XP_020932186.1, delta-sarcoglycan isoform X1 in Sus scrofa

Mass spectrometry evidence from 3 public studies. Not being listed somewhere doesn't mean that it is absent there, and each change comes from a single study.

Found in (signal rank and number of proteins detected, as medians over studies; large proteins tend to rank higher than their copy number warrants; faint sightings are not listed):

- skeletal muscle | #830 of 1400 (1 study)
- heart | #840 of 1300 (2 studies, 550 to 1100)
- skeletal muscle (thigh) | #1000 of 1700 (1 study)
- skeletal muscle (upper arm) | #1000 of 1600 (1 study)

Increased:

- differentiated vs proliferating, DMD [satellite cells isolated from skeletal muscle of 3-day-old pigs and expanded in culture]: 1.6-fold (n=4)

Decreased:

- DMD exon 52 deletion vs wild type, younger than 1 week [skeletal muscle of domestic pigs]: 2.8-fold (n=4)